**CELE_Y71H2AM.3 – E3 ubiquitin-protein ligase E3D in Caenorhabditis elegans**

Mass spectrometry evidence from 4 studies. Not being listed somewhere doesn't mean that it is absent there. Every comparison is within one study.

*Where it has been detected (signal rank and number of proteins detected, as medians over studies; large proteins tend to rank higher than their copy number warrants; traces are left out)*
* whole animal; rank 2600 of 6000 (1 study)
* whole organism; rank 2500 of 4500 (2 studies, 1700 to 3400)
* young adult; rank 3400 of 5400 (1 study)

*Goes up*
* cisplatin (300 ug/ml, 6 h) vs untreated, in 1-day-old adult Caenorhabditis elegans wild-type worms: 1.4x (n=4)
* cisplatin (300 ug/ml, 6 h) vs untreated, in sek-1 mutants, in 1-day-old adult Caenorhabditis elegans sek-1 mutant worms: 1.3x (n=4)